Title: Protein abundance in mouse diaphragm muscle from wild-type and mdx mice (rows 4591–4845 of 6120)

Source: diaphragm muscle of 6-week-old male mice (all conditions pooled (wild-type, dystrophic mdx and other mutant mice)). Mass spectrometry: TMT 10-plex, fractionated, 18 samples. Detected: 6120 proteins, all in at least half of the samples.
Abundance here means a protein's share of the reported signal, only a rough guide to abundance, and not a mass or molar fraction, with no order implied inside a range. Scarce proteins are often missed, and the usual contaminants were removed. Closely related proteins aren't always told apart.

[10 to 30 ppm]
Gene,Protein name
Aasdhppt,L-aminoadipate-semialdehyde dehydrogenase-phosphopantetheinyl transferase
Ak4,"Adenylate kinase 4, mitochondrial"
Akap7,A-kinase anchor protein 7 isoform gamma
Alg5,Dolichyl-phosphate beta-glucosyltransferase
Ankrd28,Serine/threonine-protein phosphatase 6 regulatory ankyrin repeat subunit A
Ano8,Anoctamin-8
Anp32e,Acidic leucine-rich nuclear phosphoprotein 32 family member E
Ap1g2,AP-1 complex subunit gamma-like 2
Aplnr,Apelin receptor
Apom,Apolipoprotein M
Arhgef10,Rho guanine nucleotide exchange factor 10
Asap2,"Arf-GAP with SH3 domain, ANK repeat and PH domain-containing protein 2"
Asb10,Ankyrin repeat and SOCS box protein 10
Asb18,Ankyrin repeat and SOCS box protein 18
Ascc2,Activating signal cointegrator 1 complex subunit 2
Atg5,Autophagy protein 5
Atl1,Atlastin-1
Babam2,BRISC and BRCA1-A complex member 2
Bacc1,BPTF-associated chromatin complex component 1
Bcl10,B-cell lymphoma/leukemia 10
Bid,BH3-interacting domain death agonist
Bltp3b,Bridge-like lipid transfer protein family member 3B
Bmp2k,BMP-2-inducible protein kinase
Brd3,Bromodomain-containing protein 3
Cacng1,Voltage-dependent calcium channel gamma-1 subunit
Calcrl,Calcitonin gene-related peptide type 1 receptor
Carhsp1,Calcium-regulated heat stable protein 1
Casp7,Caspase-7
Ccdc186,Coiled-coil domain-containing protein 186
Ccny,Cyclin-Y
Cd109,CD109 antigen
Cdipt,CDP-diacylglycerol--inositol 3-phosphatidyltransferase
Cdk2ap1/Cdk2ap2,Cyclin-dependent kinase 2-associated protein 1
Celf1,CUGBP Elav-like family member 1
Cep43,Centrosomal protein 43
Cfp,Properdin
Cgref1,Cell growth regulator with EF hand domain protein 1
Chrnb1,Acetylcholine receptor subunit beta
Ciao1,Probable cytosolic iron-sulfur protein assembly protein CIAO1
Clec11a,C-type lectin domain family 11 member A
Clec14a,C-type lectin domain family 14 member A
Cmklr1,Chemerin-like receptor 1
Cnot11,CCR4-NOT transcription complex subunit 11
Commd7,COMM domain-containing protein 7
Comtd1,Catechol O-methyltransferase domain-containing protein 1
Cpne2,Copine-2
Cradd,Death domain-containing protein CRADD
Crbn,Protein cereblon
Creb1/Atf1,Cyclic AMP-responsive element-binding protein 1
Cuedc1,CUE domain-containing protein 1
Daxx,Death domain-associated protein 6
Dbr1,Lariat debranching enzyme
Dcp1a,mRNA-decapping enzyme 1A
Dctn6,Dynactin subunit 6
Ddx20,Probable ATP-dependent RNA helicase DDX20
Ddx47,Probable ATP-dependent RNA helicase DDX47
Ddx51,ATP-dependent RNA helicase DDX51
Dguok,"Deoxyguanosine kinase, mitochondrial"
Ebna1bp2,Probable rRNA-processing protein EBP2
Echdc2,"Enoyl-CoA hydratase domain-containing protein 2, mitochondrial"
Eif2ak4,eIF-2-alpha kinase GCN2
Elmod2,ELMO domain-containing protein 2
Eno2,Gamma-enolase
Eny2,Transcription and mRNA export factor ENY2
Exosc2,Exosome complex component RRP4
Exosc5,Exosome complex component RRP46
Exosc7,Exosome complex exonuclease RRP42
F13b,Coagulation factor XIII B chain
Fam107b,Protein FAM107B
Fam20b,Glycosaminoglycan xylosylkinase
Fbn2,Fibrillin-2
Fbxl20/Fbxl2,F-box/LRR-repeat protein 20
Fbxo4,F-box only protein 4
Fgfr1op2,FGFR1 oncogene partner 2 homolog
Fmc1,Protein FMC1 homolog
Fndc3a,Fibronectin type-III domain-containing protein 3A
Foxj2,Forkhead box protein J2
Foxred1,FAD-dependent oxidoreductase domain-containing protein 1
Fut11,GDP-fucose protein O-fucosyltransferase 4
Galk2,N-acetylgalactosamine kinase
Gatd1,Glutamine amidotransferase-like class 1 domain-containing protein 1
Gigyf1,GRB10-interacting GYF protein 1
Gm2a,Ganglioside GM2 activator
Gnl2,Nucleolar GTP-binding protein 2
Gnpda2,Glucosamine-6-phosphate deaminase 2
Gnpnat1,Glucosamine 6-phosphate N-acetyltransferase
Golm1,Golgi membrane protein 1
Gp1ba,Platelet glycoprotein Ib alpha chain
Gpaa1,GPI-anchor transamidase component GPAA1
Gtf3c5,General transcription factor 3C polypeptide 5
Hacd2,Very-long-chain (3R)-3-hydroxyacyl-CoA dehydratase 2
Heatr3,HEAT repeat-containing protein 3
Hmox1,Heme oxygenase 1
Hnmt,Histamine N-methyltransferase
Htt,Huntingtin
Iah1,Isoamyl acetate-hydrolyzing esterase 1 homolog
Igfals,Insulin-like growth factor-binding protein complex acid labile subunit
Inpp4a,Inositol polyphosphate-4-phosphatase type I A
IntS13,Integrator complex subunit 13
Ints3,Integrator complex subunit 3
Khnyn,Protein KHNYN
Kin,DNA/RNA-binding protein KIN17
Letmd1,LETM1 domain-containing protein 1
Lgals8,Galectin-8
Loxl2,Lysyl oxidase homolog 2
Lrif1,Ligand-dependent nuclear receptor-interacting factor 1
Luc7l,Putative RNA-binding protein Luc7-like 1
Mcm7,DNA replication licensing factor MCM7
Mettl16,RNA N(6)-adenosine-methyltransferase METTL16
Mettl9,Protein-L-histidine N-pros-methyltransferase
Mief1,Mitochondrial dynamics protein MID51
Mmp14,Matrix metalloproteinase-14
Mocs1,Molybdenum cofactor biosynthesis protein 1
Mon1a,Vacuolar fusion protein MON1 homolog A
Mrfap1,MORF4 family-associated protein 1
Mrm1,"rRNA methyltransferase 1, mitochondrial"
Msh6,DNA mismatch repair protein Msh6
Mtcl2,Microtubule cross-linking factor 2
Mthfd2l,"Bifunctional methylenetetrahydrofolate dehydrogenase/cyclohydrolase 2, mitochondrial"
Mtmr1,Phosphatidylinositol-3-phosphate phosphatase MTMR1
Mvd,Diphosphomevalonate decarboxylase
Mxra7,Matrix-remodeling-associated protein 7
Narf,Nuclear prelamin A recognition factor
Ndel1,Nuclear distribution protein nudE-like 1
Ndufaf8,NADH dehydrogenase [ubiquinone] 1 alpha subcomplex assembly factor 8
Nemp1,Nuclear envelope integral membrane protein 1
Neo1,Neogenin
Nhlrc1,E3 ubiquitin-protein ligase NHLRC1
Nipsnap1,Protein NipSnap homolog 1
Nme3,Nucleoside diphosphate kinase 3
Nmt2,Glycylpeptide N-tetradecanoyltransferase 2
Nop2,28S rRNA (cytosine-C(5))-methyltransferase
Nsun4,5-cytosine rRNA methyltransferase NSUN4
Papola,Poly(A) polymerase alpha
Parp10,Protein mono-ADP-ribosyltransferase PARP10
Pdcd2,Programmed cell death protein 2
Pdgfra,Platelet-derived growth factor receptor alpha
Pecr,Peroxisomal trans-2-enoyl-CoA reductase
Peg10,Retrotransposon-derived protein PEG10
Phf5a,PHD finger-like domain-containing protein 5A
Phf8,Histone lysine demethylase PHF8
Pik3r4,Phosphoinositide 3-kinase regulatory subunit 4
Pip4k2a,Phosphatidylinositol 5-phosphate 4-kinase type-2 alpha
Pisd,"Phosphatidylserine decarboxylase proenzyme, mitochondrial"
Pja2,E3 ubiquitin-protein ligase Praja-2
Plcb1,"1-phosphatidylinositol 4,5-bisphosphate phosphodiesterase beta-1"
Plekhm2,Pleckstrin homology domain-containing family M member 2
Pno1,RNA-binding protein PNO1
Polg,DNA polymerase subunit gamma-1
Polr2i,DNA-directed RNA polymerase II subunit RPB9
Polr2m,DNA-directed RNA polymerase II subunit GRINL1A
Popdc2,Popeye domain-containing protein 2
Ppil2,RING-type E3 ubiquitin-protein ligase PPIL2
Ppp4r3a,Serine/threonine-protein phosphatase 4 regulatory subunit 3A
Prkar1b,cAMP-dependent protein kinase type I-beta regulatory subunit
Prkra,Interferon-inducible double-stranded RNA-dependent protein kinase activator A
Prrx1/Prrx2,Paired mesoderm homeobox protein 1
Psmg1,Proteasome assembly chaperone 1
Pstpip1,Proline-serine-threonine phosphatase-interacting protein 1
Ptbp2,Polypyrimidine tract-binding protein 2
Ptbp3,Polypyrimidine tract-binding protein 3
Pus7,Pseudouridylate synthase 7 homolog
Pwp2,Periodic tryptophan protein 2 homolog
Pyurf,"Protein preY, mitochondrial"
Q3UE31,Uncharacterized protein KIAA0930 homolog
Q91WD4,UPF0415 protein C7orf25 homolog
Q9CRC3,UPF0235 protein C15orf40 homolog
Qrich1,Transcriptional regulator QRICH1
R3hcc1,R3H and coiled-coil domain-containing protein 1
Rab43,Ras-related protein Rab-43
Rab4b,Ras-related protein Rab-4B
Rabl6,Rab-like protein 6
Rapgef2,Rap guanine nucleotide exchange factor 2
Rapsn,43 kDa receptor-associated protein of the synapse
Rassf2,Ras association domain-containing protein 2
Raver1,Ribonucleoprotein PTB-binding 1
Rbp3,Retinol-binding protein 3
Retreg3,Reticulophagy regulator 3
Rfc4,Replication factor C subunit 4
Rgmb,Repulsive guidance molecule B
Ripk3,Receptor-interacting serine/threonine-protein kinase 3
Rufy3,Protein RUFY3
S100a16,Protein S100-A16
Samd4a,Protein Smaug homolog 1
Saraf,Store-operated calcium entry-associated regulatory factor
Scaf8,SR-related and CTD-associated factor 8
Sde2,Splicing regulator SDE2
Sec14l2,SEC14-like protein 2
Selenos,Selenoprotein S
Sephs2,"Selenide, water dikinase 2"
Septin10,Septin-10
Serinc3,Serine incorporator 3
Sf3b5,Splicing factor 3B subunit 5
Sgo2a,Shugoshin 2A
Sgpp1,Sphingosine-1-phosphate phosphatase 1
Sh3bgrl2,SH3 domain-binding glutamic acid-rich-like protein 2
Sh3d19,SH3 domain-containing protein 19
Sh3pxd2a,SH3 and PX domain-containing protein 2A
Sirt1,NAD-dependent protein deacetylase sirtuin-1
Slc1a3,Excitatory amino acid transporter 1
Slc25a15,Mitochondrial ornithine transporter 1
Slc38a3,Sodium-coupled neutral amino acid transporter 3
Smc4,Structural maintenance of chromosomes protein 4
Smc5,Structural maintenance of chromosomes protein 5
Smug1,Single-strand selective monofunctional uracil DNA glycosylase
Snrpe,Small nuclear ribonucleoprotein E
Sp110,Sp110 nuclear body protein
Spon1,Spondin-1
Srp9,Signal recognition particle 9 kDa protein
Srrm1,Serine/arginine repetitive matrix protein 1
Ssu72,RNA polymerase II subunit A C-terminal domain phosphatase SSU72
Strn4,Striatin-4
Stx1b,Syntaxin-1B
Tab1,TGF-beta-activated kinase 1 and MAP3K7-binding protein 1
Tanc1,Protein TANC1
Tap2,Antigen peptide transporter 2
Tbl3,Transducin beta-like protein 3
Tbx15/Tbx18,T-box transcription factor TBX15
Tep1,Telomerase protein component 1
Tgfb2,Transforming growth factor beta-2 proprotein
Tlk1/Tlk2,Serine/threonine-protein kinase tousled-like 1
Tmbim1,Protein lifeguard 3
Tmed3,Transmembrane emp24 domain-containing protein 3
Tmem186,Transmembrane protein 186
Tnfaip8l2,Tumor necrosis factor alpha-induced protein 8-like protein 2
Tnip1,TNFAIP3-interacting protein 1
Tns3,Tensin-3
Tp53rkb,EKC/KEOPS complex subunit Tp53rkb
Tra2a,Transformer-2 protein homolog alpha
Trappc4,Trafficking protein particle complex subunit 4
Trim3,Tripartite motif-containing protein 3
Trmt1,tRNA (guanine(26)-N(2))-dimethyltransferase
Trmt112,Multifunctional methyltransferase subunit TRM112-like protein
Tsc22d3,TSC22 domain family protein 3
Tsr1,Pre-rRNA-processing protein TSR1 homolog
Ttc5,Tetratricopeptide repeat protein 5
Txnrd3,Thioredoxin reductase 3
Ube2r2,Ubiquitin-conjugating enzyme E2 R2
Uevld,Ubiquitin-conjugating enzyme E2 variant 3
Ugt1a7,UDP-glucuronosyltransferase 1A7
Urgcp,Up-regulator of cell proliferation
Utp3,Something about silencing protein 10
Vps13b,Intermembrane lipid transfer protein VPS13B
Vwa1,von Willebrand factor A domain-containing protein 1
Washc3,WASH complex subunit 3
Wdr11,WD repeat-containing protein 11
Wdr53,WD repeat-containing protein 53
Wdr91,WD repeat-containing protein 91
Yif1b,Protein YIF1B
Yipf4,Protein YIPF4
Zc3h14,Zinc finger CCCH domain-containing protein 14
Zmym4,Zinc finger MYM-type protein 4
Znf185,Zinc finger protein 185
Znf622,Cytoplasmic 60S subunit biogenesis factor ZNF622
Zscan21,Zinc finger and SCAN domain-containing protein 21